# NPEPL1, Aminopeptidase like 1, Sus scrofa

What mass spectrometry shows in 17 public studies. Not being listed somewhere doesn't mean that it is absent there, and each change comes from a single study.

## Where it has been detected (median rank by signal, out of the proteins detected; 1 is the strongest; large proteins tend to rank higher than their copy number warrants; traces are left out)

- skeletal muscle	rank 790 of 3000 (1 study)
- fermented sausage (Sus scrofa with Lactococcus lactis)	rank 630 of 1900 (1 study)
- left ventricle	rank 1300 of 5000 (1 study)
- right ventricle	rank 1300 of 5000 (1 study)
- oocytes	rank 850 of 1700 (1 study)
- longissimus dorsi muscle	rank 1600 of 5100 (1 study)
- artery	rank 1100 of 2100 (1 study)
- right atrium	rank 1800 of 5200 (1 study)
- peripheral blood mononuclear cells	rank 1300 of 2800 (1 study)
- left atrium	rank 1900 of 5200 (1 study)
- liver	rank 2200 of 5600 (1 study)
- lung	rank 2200 of 4600 (1 study)
- granulosa cells	rank 2200 of 4300 (1 study)
- stomach pylorus	rank 1900 of 3000 (1 study)
- kidney	rank 2100 of 3300 (1 study)
- lung	rank 3000 of 6100 (1 study)
- pancreas	rank 3400 of 6500 (2 studies, 3100 to 3800)
- endometrium	rank 3200 of 5100 (1 study)
- pancreatic ductal organoids	rank 5700 of 8300 (1 study)

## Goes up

- 6 months vs 0 months old, large-body Lijiang pigs — longissimus dorsi muscle of large-body Lijiang pigs — 1.5-fold (n=3)